Nuclear migration protein nudC (NUDC), Macaca fascicularis

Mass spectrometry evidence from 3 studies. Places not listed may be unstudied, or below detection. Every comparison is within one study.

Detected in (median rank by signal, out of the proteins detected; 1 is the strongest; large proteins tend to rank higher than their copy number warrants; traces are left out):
• cerebral cortex: #990 of 5300 (1 study)
• spinal cord: #1100 of 5200 (1 study)
• liver: #2000 of 4300 (1 study)

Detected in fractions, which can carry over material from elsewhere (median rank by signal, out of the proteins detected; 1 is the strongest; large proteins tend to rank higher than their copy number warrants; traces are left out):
• cerebral cortex, synaptosomes: #630 of 7900 (1 study)